# Protein abundance in human OCI-AML3 acute myeloid leukemia cells expressing a control sgRNA (rows 1–185 of 4078)

OCI-AML3 is a human acute myeloid leukemia cell line with monocytic features. These cells carry a doxycycline-inducible guide RNA. Here the guide is a non-targeting scrambled control, and the cells were collected four days after doxycycline was added. The profile is a whole-cell lysate and serves as the baseline for experiments that disrupt heme biosynthesis.

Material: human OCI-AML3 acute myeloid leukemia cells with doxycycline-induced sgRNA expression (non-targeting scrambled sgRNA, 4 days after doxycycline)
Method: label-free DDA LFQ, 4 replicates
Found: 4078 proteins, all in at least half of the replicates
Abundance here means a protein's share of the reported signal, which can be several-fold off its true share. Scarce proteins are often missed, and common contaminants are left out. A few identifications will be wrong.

| rank | gene | accession | name | amount (%) | found in |
| --- | --- | --- | --- | --- | --- |
| 1 | H2BC13/H2BC9/H2BC15/… | Q99880 | Histone H2B type 1-L | 3.4 | 4/4 |
| 2 | H2AC11/H2AC14/H2AJ/… | P0C0S8 | Histone H2A type 1 | 3.1 | 4/4 |
| 3 | H4C1 | P62805 | Histone H4 | 3 | 4/4 |
| 4 | ACTG1 | P63261 | Actin, cytoplasmic 2 | 2.8 | 4/4 |
| 5 | ACTC1/ACTA2/ACTA1/… | P68032 | Actin, alpha cardiac muscle 1 | 2.5 | 4/4 |
| 6 | RHOA | P61586 | Transforming protein RhoA | 2.2 | 4/4 |
| 7 | H3-3A | P84243 | Histone H3.3 | 1.6 | 4/4 |
| 8 | EEF1A1/EEF1A1P5 | P68104 | Elongation factor 1-alpha 1 | 1.3 | 4/4 |
| 9 | GAPDH | P04406 | Glyceraldehyde-3-phosphate dehydrogenase | 1.1 | 4/4 |
| 10 | RPS27A | P62979 | Ubiquitin-ribosomal protein eS31 fusion protein | 0.98 | 4/4 |
| 11 | HSP90AB1 | P08238 | Heat shock protein HSP 90-beta | 0.75 | 4/4 |
| 12 | PPIA | P62937 | Peptidyl-prolyl cis-trans isomerase A | 0.7 | 4/4 |
| 13 | LDHB | P07195 | L-lactate dehydrogenase B chain | 0.67 | 4/4 |
| 14 | TUBA1B | P68363 | Tubulin alpha-1B chain | 0.67 | 4/4 |
| 15 | ENO1 | P06733 | Alpha-enolase | 0.62 | 4/4 |
| 16 | PFN1 | P07737 | Profilin-1 | 0.61 | 4/4 |
| 17 | H1-2 | P16403 | Histone H1.2 | 0.6 | 4/4 |
| 18 | TUBB4B | P68371 | Tubulin beta-4B chain | 0.58 | 4/4 |
| 19 | H1-5 | P16401 | Histone H1.5 | 0.57 | 4/4 |
| 20 | LDHA | P00338 | L-lactate dehydrogenase A chain | 0.57 | 4/4 |
| 21 | HSPA8 | P11142 | Heat shock cognate 71 kDa protein | 0.53 | 4/4 |
| 22 | H2BC3/H2BC21/H2BC17/… | P33778 | Histone H2B type 1-B | 0.45 | 4/4 |
| 23 | YWHAE | P62258 | 14-3-3 protein epsilon | 0.45 | 4/4 |
| 24 | NPM1 | P06748 | Nucleophosmin | 0.44 | 4/4 |
| 25 | CFL1 | P23528 | Cofilin-1 | 0.43 | 4/4 |
| 26 | PGK1 | P00558 | Phosphoglycerate kinase 1 | 0.41 | 4/4 |
| 27 | TUBB | P07437 | Tubulin beta chain | 0.4 | 4/4 |
| 28 | YWHAZ | P63104 | 14-3-3 protein zeta/delta | 0.37 | 4/4 |
| 29 | TPI1 | P60174 | Triosephosphate isomerase | 0.36 | 4/4 |
| 30 | TUBB8 | Q3ZCM7 | Tubulin beta-8 chain | 0.36 | 4/4 |
| 31 | EEF2 | P13639 | Elongation factor 2 | 0.35 | 4/4 |
| 32 | RPL7 | P18124 | Large ribosomal subunit protein uL30 | 0.35 | 4/4 |
| 33 | VIM | P08670 | Vimentin | 0.35 | 4/4 |
| 34 | HNRNPA2B1 | P22626 | Heterogeneous nuclear ribonucleoproteins A2/B1 | 0.33 | 4/4 |
| 35 | TRMT112 | Q9UI30 | Multifunctional methyltransferase subunit TRM112-like protein | 0.32 | 4/4 |
| 36 | TAGLN2 | P37802 | Transgelin-2 | 0.32 | 4/4 |
| 37 | PKM | P14618 | Pyruvate kinase PKM | 0.3 | 4/4 |
| 38 | ALDOA | P04075 | Fructose-bisphosphate aldolase A | 0.29 | 4/4 |
| 39 | HNRNPA1/HNRNPA1L3/HNRNPA1L2 | P09651 | Heterogeneous nuclear ribonucleoprotein A1 | 0.29 | 4/4 |
| 40 | PGAM1 | P18669 | Phosphoglycerate mutase 1 | 0.29 | 4/4 |
| 41 | HMGN2 | P05204 | Non-histone chromosomal protein HMG-17 | 0.29 | 4/4 |
| 42 | MSN | P26038 | Moesin | 0.28 | 4/4 |
| 43 | HSPD1 | P10809 | 60 kDa heat shock protein, mitochondrial | 0.28 | 4/4 |
| 44 | HSP90AA1 | P07900 | Heat shock protein HSP 90-alpha | 0.27 | 4/4 |
| 45 | CA2 | P00918 | Carbonic anhydrase 2 | 0.26 | 4/4 |
| 46 | PFKM | P08237 | ATP-dependent 6-phosphofructokinase, muscle type | 0.25 | 4/4 |
| 47 | NCL | P19338 | Nucleolin | 0.25 | 4/4 |
| 48 | HNRNPA0 | Q13151 | Heterogeneous nuclear ribonucleoprotein A0 | 0.24 | 4/4 |
| 49 | MIF | P14174 | Macrophage migration inhibitory factor | 0.24 | 4/4 |
| 50 | EIF5A/EIF5AL1 | P63241 | Eukaryotic translation initiation factor 5A-1 | 0.23 | 4/4 |
| 51 | VPS13C | Q709C8 | Intermembrane lipid transfer protein VPS13C | 0.22 | 4/4 |
| 52 | PTPN6 | P29350 | Tyrosine-protein phosphatase non-receptor type 6 | 0.22 | 4/4 |
| 53 | HNRNPU | Q00839 | Heterogeneous nuclear ribonucleoprotein U | 0.22 | 4/4 |
| 54 | RPL22 | P35268 | Large ribosomal subunit protein eL22 | 0.21 | 4/4 |
| 55 | HNRNPK | P61978 | Heterogeneous nuclear ribonucleoprotein K | 0.21 | 4/4 |
| 56 | CALR | P27797 | Calreticulin | 0.2 | 4/4 |
| 57 | NME2 | P22392 | Nucleoside diphosphate kinase B | 0.19 | 4/4 |
| 58 | HNRNPC | P07910 | Heterogeneous nuclear ribonucleoproteins C1/C2 | 0.19 | 4/4 |
| 59 | SUB1 | P53999 | Activated RNA polymerase II transcriptional coactivator p15 | 0.19 | 4/4 |
| 60 | ARHGDIA | P52565 | Rho GDP-dissociation inhibitor 1 | 0.19 | 4/4 |
| 61 | P4HB | P07237 | Protein disulfide-isomerase | 0.18 | 4/4 |
| 62 | RPS13 | P62277 | Small ribosomal subunit protein uS15 | 0.18 | 4/4 |
| 63 | FABP5 | Q01469 | Fatty acid-binding protein 5 | 0.18 | 4/4 |
| 64 | RPL9 | P32969 | Large ribosomal subunit protein uL6 | 0.18 | 4/4 |
| 65 | YWHAG | P61981 | 14-3-3 protein gamma | 0.18 | 4/4 |
| 66 | CORO1A | P31146 | Coronin-1A | 0.18 | 4/4 |
| 67 | ATP5F1B | P06576 | ATP synthase F(1) complex subunit beta, mitochondrial | 0.18 | 4/4 |
| 68 | ALDOC | P09972 | Fructose-bisphosphate aldolase C | 0.17 | 4/4 |
| 69 | MDH2 | P40926 | Malate dehydrogenase, mitochondrial | 0.17 | 4/4 |
| 70 | HADHA | P40939 | Trifunctional enzyme subunit alpha, mitochondrial | 0.16 | 4/4 |
| 71 | RPSA/RPSA2 | P08865 | Small ribosomal subunit protein uS2 | 0.16 | 4/4 |
| 72 | ORC2 | Q13416 | Origin recognition complex subunit 2 | 0.16 | 4/4 |
| 73 | SET/SETSIP | Q01105 | Protein SET | 0.16 | 4/4 |
| 74 | FASN | P49327 | Fatty acid synthase | 0.15 | 4/4 |
| 75 | ANP32A | P39687 | Acidic leucine-rich nuclear phosphoprotein 32 family member A | 0.15 | 4/4 |
| 76 | PTMA | P06454 | Prothymosin alpha | 0.15 | 4/4 |
| 77 | RPL15 | P61313 | Large ribosomal subunit protein eL15 | 0.15 | 4/4 |
| 78 | PDIA3 | P30101 | Protein disulfide-isomerase A3 | 0.15 | 4/4 |
| 79 | EIF4A1 | P60842 | Eukaryotic initiation factor 4A-I | 0.15 | 4/4 |
| 80 | HMGB1/HMGB1P1 | P09429 | High mobility group protein B1 | 0.15 | 4/4 |
| 81 | CLIC1 | O00299 | Chloride intracellular channel protein 1 | 0.15 | 4/4 |
| 82 | RPS2 | P15880 | Small ribosomal subunit protein uS5 | 0.14 | 4/4 |
| 83 | YBX1 | P67809 | Y-box-binding protein 1 | 0.14 | 4/4 |
| 84 | ARHGDIB | P52566 | Rho GDP-dissociation inhibitor 2 | 0.14 | 4/4 |
| 85 | RPS28 | P62857 | Small ribosomal subunit protein eS28 | 0.14 | 4/4 |
| 86 | EEF1G | P26641 | Elongation factor 1-gamma | 0.14 | 4/4 |
| 87 | HSPE1 | P61604 | 10 kDa heat shock protein, mitochondrial | 0.14 | 4/4 |
| 88 | RPL10A | P62906 | Large ribosomal subunit protein uL1 | 0.14 | 4/4 |
| 89 | HNRNPH1 | P31943 | Heterogeneous nuclear ribonucleoprotein H | 0.14 | 4/4 |
| 90 | CCT6A | P40227 | T-complex protein 1 subunit zeta | 0.14 | 4/4 |
| 91 | HDHD5 | Q9BXW7 | Haloacid dehalogenase-like hydrolase domain-containing 5 | 0.14 | 4/4 |
| 92 | XRCC5 | P13010 | X-ray repair cross-complementing protein 5 | 0.14 | 4/4 |
| 93 | RPL4 | P36578 | Large ribosomal subunit protein uL4 | 0.14 | 4/4 |
| 94 | RAN | P62826 | GTP-binding nuclear protein Ran | 0.14 | 4/4 |
| 95 | TPM4 | P67936 | Tropomyosin alpha-4 chain | 0.14 | 4/4 |
| 96 | FUS | P35637 | RNA-binding protein FUS | 0.13 | 4/4 |
| 97 | ANXA2/ANXA2P2 | P07355 | Annexin A2 | 0.13 | 4/4 |
| 98 | H2AZ2/H2AZ1 | Q71UI9 | Histone H2A.V | 0.13 | 4/4 |
| 99 | PLXNA1 | Q9UIW2 | Plexin-A1 | 0.13 | 2/4 |
| 100 | H3-7 | Q5TEC6 | Histone H3-7 | 0.13 | 4/4 |
| 101 | EEF1B2 | P24534 | Elongation factor 1-beta | 0.13 | 4/4 |
| 102 | LGALS1 | P09382 | Galectin-1 | 0.13 | 4/4 |
| 103 | DNAAF10 | Q96MX6 | Dynein axonemal assembly factor 10 | 0.13 | 4/4 |
| 104 | RPS14 | P62263 | Small ribosomal subunit protein uS11 | 0.13 | 4/4 |
| 105 | C1QBP | Q07021 | Complement component 1 Q subcomponent-binding protein, mitochondrial | 0.13 | 4/4 |
| 106 | YWHAB | P31946 | 14-3-3 protein beta/alpha | 0.13 | 4/4 |
| 107 | RPS3A | P61247 | Small ribosomal subunit protein eS1 | 0.13 | 4/4 |
| 108 | TKT | P29401 | Transketolase | 0.13 | 4/4 |
| 109 | RPS9 | P46781 | Small ribosomal subunit protein uS4 | 0.13 | 4/4 |
| 110 | RPS4X | P62701 | Small ribosomal subunit protein eS4, X isoform | 0.12 | 4/4 |
| 111 | TRIM4 | Q9C037 | E3 ubiquitin-protein ligase TRIM4 | 0.12 | 4/4 |
| 112 | RPL8 | P62917 | Large ribosomal subunit protein uL2 | 0.12 | 4/4 |
| 113 | SOD1 | P00441 | Superoxide dismutase [Cu-Zn] | 0.12 | 4/4 |
| 114 | HNRNPD | Q14103 | Heterogeneous nuclear ribonucleoprotein D0 | 0.12 | 4/4 |
| 115 | CLTC | Q00610 | Clathrin heavy chain 1 | 0.12 | 4/4 |
| 116 | GSTP1 | P09211 | Glutathione S-transferase P | 0.12 | 4/4 |
| 117 | SRSF7 | Q16629 | Serine/arginine-rich splicing factor 7 | 0.12 | 4/4 |
| 118 | SCAMP1 | O15126 | Secretory carrier-associated membrane protein 1 | 0.12 | 4/4 |
| 119 | SNRPD1 | P62314 | Small nuclear ribonucleoprotein Sm D1 | 0.12 | 4/4 |
| 120 | RPLP1 | P05386 | Large ribosomal subunit protein P1 | 0.12 | 4/4 |
| 121 | RPS8 | P62241 | Small ribosomal subunit protein eS8 | 0.12 | 4/4 |
| 122 | TPM3 | P06753 | Tropomyosin alpha-3 chain | 0.12 | 4/4 |
| 123 | RPS16 | P62249 | Small ribosomal subunit protein uS9 | 0.12 | 4/4 |
| 124 | PCBP2 | Q15366 | Poly(rC)-binding protein 2 | 0.11 | 4/4 |
| 125 | RPS26/RPS26P11 | P62854 | Small ribosomal subunit protein eS26 | 0.11 | 4/4 |
| 126 | RPL12 | P30050 | Large ribosomal subunit protein uL11 | 0.11 | 4/4 |
| 127 | RPL23A | P62750 | Large ribosomal subunit protein uL23 | 0.11 | 4/4 |
| 128 | RPLP2 | P05387 | Large ribosomal subunit protein P2 | 0.11 | 4/4 |
| 129 | RPL3 | P39023 | Large ribosomal subunit protein uL3 | 0.11 | 4/4 |
| 130 | GDI2 | P50395 | Rab GDP dissociation inhibitor beta | 0.11 | 4/4 |
| 131 | RPL27 | P61353 | Large ribosomal subunit protein eL27 | 0.11 | 4/4 |
| 132 | HNRNPL | P14866 | Heterogeneous nuclear ribonucleoprotein L | 0.11 | 4/4 |
| 133 | RPS20 | P60866 | Small ribosomal subunit protein uS10 | 0.11 | 4/4 |
| 134 | PRDX1 | Q06830 | Peroxiredoxin-1 | 0.11 | 4/4 |
| 135 | RPLP0/RPLP0P6 | P05388 | Large ribosomal subunit protein uL10 | 0.11 | 4/4 |
| 136 | RPS3 | P23396 | Small ribosomal subunit protein uS3 | 0.11 | 4/4 |
| 137 | ATP5F1A | P25705 | ATP synthase F(1) complex subunit alpha, mitochondrial | 0.11 | 4/4 |
| 138 | RPL18 | Q07020 | Large ribosomal subunit protein eL18 | 0.11 | 4/4 |
| 139 | HSP90AB2P | Q58FF8 | Putative heat shock protein HSP 90-beta 2 | 0.11 | 3/4 |
| 140 | EEF1D | P29692 | Elongation factor 1-delta | 0.11 | 4/4 |
| 141 | MYH9 | P35579 | Myosin-9 | 0.11 | 4/4 |
| 142 | RPS7 | P62081 | Small ribosomal subunit protein eS7 | 0.1 | 4/4 |
| 143 | DDX39B | Q13838 | Spliceosome RNA helicase DDX39B | 0.1 | 4/4 |
| 144 | EIF2A | Q9BY44 | Eukaryotic translation initiation factor 2A | 0.1 | 4/4 |
| 145 | RPS19 | P39019 | Small ribosomal subunit protein eS19 | 0.1 | 4/4 |
| 146 | PARK7 | Q99497 | Parkinson disease protein 7 | 0.1 | 4/4 |
| 147 | HMGB2 | P26583 | High mobility group protein B2 | 0.1 | 4/4 |
| 148 | SNRPE | P62304 | Small nuclear ribonucleoprotein E | 0.1 | 4/4 |
| 149 | HDAC4 | P56524 | Histone deacetylase 4 | 0.1 | 4/4 |
| 150 | RPS17 | P08708 | Small ribosomal subunit protein eS17 | 0.1 | 4/4 |
| 151 | RPL30 | P62888 | Large ribosomal subunit protein eL30 | 0.099 | 4/4 |
| 152 | ARF3/ARF1 | P61204 | ADP-ribosylation factor 3 | 0.099 | 4/4 |
| 153 | TXN | P10599 | Thioredoxin | 0.097 | 4/4 |
| 154 | RPS25 | P62851 | Small ribosomal subunit protein eS25 | 0.097 | 4/4 |
| 155 | XRCC6 | P12956 | X-ray repair cross-complementing protein 6 | 0.096 | 4/4 |
| 156 | FLNB | O75369 | Filamin-B | 0.096 | 4/4 |
| 157 | HNRNPAB | Q99729 | Heterogeneous nuclear ribonucleoprotein A/B | 0.095 | 4/4 |
| 158 | RPL13A | P40429 | Large ribosomal subunit protein uL13 | 0.095 | 4/4 |
| 159 | NME1 | P15531 | Nucleoside diphosphate kinase A | 0.094 | 4/4 |
| 160 | SLC25A6/SLC25A4 | P12236 | ADP/ATP translocase 3 | 0.094 | 4/4 |
| 161 | RPS12 | P25398 | Small ribosomal subunit protein eS12 | 0.094 | 4/4 |
| 162 | CNDP2 | Q96KP4 | Cytosolic non-specific dipeptidase | 0.094 | 4/4 |
| 163 | CCT2 | P78371 | T-complex protein 1 subunit beta | 0.094 | 4/4 |
| 164 | MED27 | Q6P2C8 | Mediator of RNA polymerase II transcription subunit 27 | 0.094 | 4/4 |
| 165 | RPL7A | P62424 | Large ribosomal subunit protein eL8 | 0.093 | 4/4 |
| 166 | CCT7 | Q99832 | T-complex protein 1 subunit eta | 0.093 | 4/4 |
| 167 | RPL18A | Q02543 | Large ribosomal subunit protein eL20 | 0.092 | 4/4 |
| 168 | RPS18 | P62269 | Small ribosomal subunit protein uS13 | 0.092 | 4/4 |
| 169 | RPS15A | P62244 | Small ribosomal subunit protein uS8 | 0.092 | 4/4 |
| 170 | RPL13 | P26373 | Large ribosomal subunit protein eL13 | 0.092 | 4/4 |
| 171 | SYNCRIP | O60506 | Heterogeneous nuclear ribonucleoprotein Q | 0.091 | 4/4 |
| 172 | RPL23 | P62829 | Large ribosomal subunit protein uL14 | 0.091 | 4/4 |
| 173 | RPL31 | P62899 | Large ribosomal subunit protein eL31 | 0.091 | 4/4 |
| 174 | RAB6A | P20340 | Ras-related protein Rab-6A | 0.09 | 4/4 |
| 175 | STMN1 | P16949 | Stathmin | 0.09 | 4/4 |
| 176 | RACK1 | P63244 | Small ribosomal subunit protein RACK1 | 0.09 | 4/4 |
| 177 | RPL6 | Q02878 | Large ribosomal subunit protein eL6 | 0.09 | 4/4 |
| 178 | PEBP1 | P30086 | Phosphatidylethanolamine-binding protein 1 | 0.09 | 4/4 |
| 179 | LMNB1 | P20700 | Lamin-B1 | 0.09 | 4/4 |
| 180 | RPS6 | P62753 | Small ribosomal subunit protein eS6 | 0.089 | 4/4 |
| 181 | PRDX6 | P30041 | Peroxiredoxin-6 | 0.089 | 4/4 |
| 182 | HSPA5 | P11021 | Endoplasmic reticulum chaperone BiP | 0.088 | 4/4 |
| 183 | GLO1 | Q04760 | Lactoylglutathione lyase | 0.088 | 4/4 |
| 184 | RPL27A | P46776 | Large ribosomal subunit protein uL15 | 0.088 | 4/4 |
| 185 | RPL19 | P84098 | Large ribosomal subunit protein eL19 | 0.088 | 4/4 |

Core histones, actins, tubulins, translation factors and glycolytic enzymes such as GAPDH, enolase, lactate dehydrogenases and aldolase lead the list, as expected for a proliferating cell lysate. Leukocyte cytoskeletal proteins such as moesin, vimentin and transgelin-2 also rank highly.